CNAG_07941 (YTH domain-containing protein), Cryptococcus neoformans

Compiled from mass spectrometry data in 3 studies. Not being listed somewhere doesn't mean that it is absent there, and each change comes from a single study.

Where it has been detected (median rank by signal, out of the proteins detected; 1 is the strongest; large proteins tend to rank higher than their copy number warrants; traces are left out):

- cultured cells  no. 1400 of 2700 (3 studies, 1200 to 2400)

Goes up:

- hypervirulent isolate UgCl422 vs reference strain KN99α [Cryptococcus neoformans serotype A strains cultured in YPD broth]: 1.9x (n=4)

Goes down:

- DMEM at 37°C and 5% CO2 vs YPD at 30°C, wild type [Cryptococcus neoformans KN99 cells]: 2.4x (n=4)